== Danio rerio uap1 UDP-N-acetylhexosamine pyrophosphorylase ==

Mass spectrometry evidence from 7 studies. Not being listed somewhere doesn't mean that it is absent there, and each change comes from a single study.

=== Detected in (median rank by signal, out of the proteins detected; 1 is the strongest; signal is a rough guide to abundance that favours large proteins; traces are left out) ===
- gut | rank 300 of 480 (1 study)
- PAC2 cells | rank 1400 of 6400 (1 study)
- sperm | rank 1800 of 4700 (1 study)
- embryo | rank 1800 of 3800 (1 study)
- larval trunk | rank 2200 of 5700 (1 study)
- ventricle | rank 2600 of 5000 (1 study)
- atrium | rank 2800 of 5300 (1 study)

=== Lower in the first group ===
- day 14 (stationary phase) vs day 8 (exponential phase) [zebrafish PAC2 embryonic cell line cultured cells]: 1.6-fold (n=4)
- day 28 (late stationary phase) vs day 4 (early exponential phase) [zebrafish PAC2 embryonic cell line cultured cells]: 2.5-fold (n=3)
- day 18 (early stationary phase) vs day 7 (mid-exponential phase) [zebrafish PAC2 embryonic cell line cultured cells]: 2-fold (n=3)

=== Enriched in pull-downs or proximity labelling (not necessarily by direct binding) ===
- AHA-labeled (4 mM, 48 h) vs unlabeled control [BONCAT (DBCO-agarose click) pull-downs from whole zebrafish larvae]: 7.3-fold (n=3)